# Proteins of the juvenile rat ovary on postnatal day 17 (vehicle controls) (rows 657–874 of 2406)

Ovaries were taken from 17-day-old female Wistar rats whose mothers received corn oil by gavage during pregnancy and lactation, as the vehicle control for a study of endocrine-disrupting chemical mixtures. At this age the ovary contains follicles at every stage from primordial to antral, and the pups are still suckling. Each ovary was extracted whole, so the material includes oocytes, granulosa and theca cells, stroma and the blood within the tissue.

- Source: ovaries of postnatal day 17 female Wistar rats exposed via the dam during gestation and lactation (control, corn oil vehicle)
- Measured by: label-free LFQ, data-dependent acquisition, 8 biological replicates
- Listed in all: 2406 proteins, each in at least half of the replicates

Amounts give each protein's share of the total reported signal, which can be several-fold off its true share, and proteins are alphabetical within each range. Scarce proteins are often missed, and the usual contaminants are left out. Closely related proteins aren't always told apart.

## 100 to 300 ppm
gene_name	protein_id
AABR07048397.1	E9PSU5
Aars1	P50475
Abce1	D3ZD23
Abhd14b	Q6DGG1
Abhd4	D3ZAW4
Acy1a/Acy1b	Q6AYS7
Add3	Q62847
Adsl	D3ZW08
Ahsa1	B0BN63
Ak3	P29411
Anxa11	Q5XI77
Arcn1	Q66H80
Arpc2	P85970
Asah1	Q6P7S1
Astl	D3ZX09
Atp5me	P29419
Atp5mf	D3ZAF6
Atp5mg	Q6PDU7
Bdh1	P29147
C2	G3V615
Cad	D4A8A0
Capn2	Q07009
Capza1	B2GUZ5
Cavin1	P85125
Ccar2	F1LM55
Celf1	Q4QQT3
Cirbp	P60825
Cisd1	B0K020
Clic4	Q9Z0W7
Cmpk1	Q4KM73
Col12a1	F1LQC3
Col18a1	F1LR02
Col4a2	F1M6Q3
Col6a6	D3ZL10
Cope	G3V8Q1
Coro1b	O89046
Cox4i1	P10888
Cpt2	P18886
Cryl1	Q811X6
Csnk2a1	P19139
Cstb	P01041
Ctbp1	Q9Z2F5
Ctbp2	Q9EQH5
Ctnna1	Q5U302
Ctnnd1	D3ZZZ9
Cuta	Q6MGD0
Dbi	P11030
Ddx6	D3ZD73
Dlat	P08461
Dnaja1	P63036
Dnmt3a	Q1LZ53
Dpp3	O55096
Dpysl3	Q62952
Dync1i2	Q62871
Echs1	P14604
Ehd2	Q4V8H8
Eif1	B0K008
Eif3e	Q641X8
Eif3f	D4AC36
Eif3g	Q5RK09
Eif3h	Q6P9U8
Eif3i	B0BNA7
Eif3l	G3V7G9
Elavl1	B5DF91
Etfb	Q68FU3
Ewsr1	B1WC50
Fabp4	P70623
Fadd	Q8R2E7
Farsa	Q505J8
Fdx1	P24483
Fga	P06399
Fkbp2	D3ZZR9
Fkbp4	Q9QVC8
Fkbp9	Q66H94
Fth1	P19132
Fubp1	Q32PX7
Gc	P04276
Gfus	G3V762
Glb1	D3ZUM4
Gmfb	Q63228
Gps1	P97834
Gpx7	D3ZQI1
Grb14	O88900
Gspt1	Q6AYD5
Hars1	Q4QQV4
Hcfc1	D3ZN95
Hdac2	F7ENH8
Hnrnpr	Q566E4
Hp1bp3	Q6P747
Hsph1	Q66HA8
Igf2r	G3V824
Igh-1a	P20761
Ilf2	Q7TP98
Ilf3	Q9JIL3
Ilk	Q99J82
Impdh2	E9PU28
Ipo4	D4A2D7
Ipo7	D4AE96
Iqgap2	F1LW74
Isoc1	Q6I7R3
Itih2	D3ZFH5
Itih4	D3ZFC6
Ivd	P12007
Lamc1	F1MAA7
Lars1	Q5PPJ6
Lrrc59	Q5RJR8
Maoa	P21396
Mcm2	D3ZP96
Mcm6	A9CMB8
Mogs	O88941
Mpst	P97532
Myo1b	Q05096
Naca	B2RYX0
Naga	Q66H12
Nampt	Q80Z29
Nars1	F1LPV0
Nasp	Q66HD3
Ndufa11	Q80W89
Ndufa4	B2RZD6
Ndufs3	D3ZG43
Ndufs8	B0BNE6
Nipsnap3b	Q5M949
Nit1	Q7TQ94
Nmral1	P86172
Npepps	F1M9V7
Nsf	Q9QUL6
Nt5c	D3ZWR1
Nudc	Q63525
Ola1	A0JPJ7
P01836	P01836
P3h1	Q9R1J8
P56571	P56571
Parp1	P27008
Parp12	D4A3V3
Pdcd4	Q9JID1
Pdlim1	P52944
Pds5a	A4L9P7
Pgm1	P38652
Pgm3	D3ZFX4
Phpt1	D3ZP47
Plbd1	Q5U2V4
Ppp2r2a	P36876
Prdx5	Q9R063
Prkar1a	P09456
Prkra	Q4V8C7
Psma3	P18422
Psmb4	P34067
Psmc1	P62193
Psmc2	Q63347
Psmc6	G3V6W6
Psmd11	F1LMZ8
Psmd12	Q5XIC6
Psmd8	F1LMQ3
Puf60	Q9WV25
Qars1	Q66H61
Rac1	Q6RUV5
Ranbp2	D4A054
Rars1	P40329
Rbm8a	Q27W01
Rbmxrtl/Rbmxl1	P84586
Rbp1	P02696
Rcc1	B1H227
Rcn1	D3ZUB0
Rcn3	I6L9G5
Rpa2	Q63528
Rpl13a	P35427
Rpl22l2	D3ZSF9
Rpl26	P12749
Rpl28	P17702
Rpl35	P17078
Rpl36	P39032
Rps20	P60868
Rps26	P62856
Rps27l	P24051
Rsu1	D4A8F2
Rtca	Q68FS8
Rtraf	Q6QI16
Ruvbl1	P60123
Sar1a	Q6AY18
Sars1	Q6P799
Scpep1	Q920A6
Sdhb	P21913
Sec23b	D3ZCT7
Sephs1	D3ZFY0
Septin11	B3GNI6
Serpina3n	P09006
Serpinb9	Q6AYF8
Sgta	O70593
Skp1	Q6PEC4
Slc3a2	Q794F9
Snrpb/Snrpn	P17136
Snrpb2	B5DEQ4
Sri	B0BNJ1
Srm	Q99MI5
Strap	Q5XIG8
Sucla2	F1LM47
Suclg1	P13086
Thop1	P24155
Tle6	F1LXS4
Tmem14c	Q924P2
Tomm40	Q75Q40
Tpp1	Q9EQV6
Trap1	Q5XHZ0
Tst	P24329
Ttll12	D4A1Q9
Tuba1c	Q6AYZ1
Txnrd1	O89049
U2af1l4	Q7TP17
U2af2	F2Z3T9
Ubqln1	Q9JJP9
Ufc1	Q6BBI8
Umps	Q4QQS7
Upf1	F1LY19
Uqcrfs1	P20788
Urod	P32362
Usp7	Q4VSI4
Vps29	B2RZ78
Xpo1	Q80U96